== fdx, 2Fe-2S ferredoxin, Pseudomonas aeruginosa ==

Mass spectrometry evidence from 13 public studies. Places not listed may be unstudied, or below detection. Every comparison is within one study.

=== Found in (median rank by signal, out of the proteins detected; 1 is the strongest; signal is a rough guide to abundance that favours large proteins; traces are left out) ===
cultured cells — rank 880 of 2800 (9 studies, middle half 820 to 1400)
intracellular in epithelial cells (Pseudomonas aeruginosa with Homo sapiens) — rank 1700 of 4200 (1 study)
cultured cells (Pseudomonas aeruginosa with Pseudomonas phage phiKZ) — rank 2000 of 3000 (2 studies, 1900 to 2100)

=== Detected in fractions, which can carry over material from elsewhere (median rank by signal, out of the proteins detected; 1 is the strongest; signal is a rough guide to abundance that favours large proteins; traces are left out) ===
cultured cells, soluble fraction — rank 250 of 2200 (1 study)
cultured cells, extracellular vesicles — rank 370 of 1800 (1 study)

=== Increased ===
Pseudomonas aeruginosa cultured in LB medium to early stationary phase | oxaborole-resistant mutant 11 vs wild type | quantified only in Mutant 11 (n=4)

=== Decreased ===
Pseudomonas aeruginosa clinical isolate LESB58 grown in cation-adjusted Mueller-Hinton broth | carbenicillin (4 h) vs untreated 4 h control | 1.7x (n=4)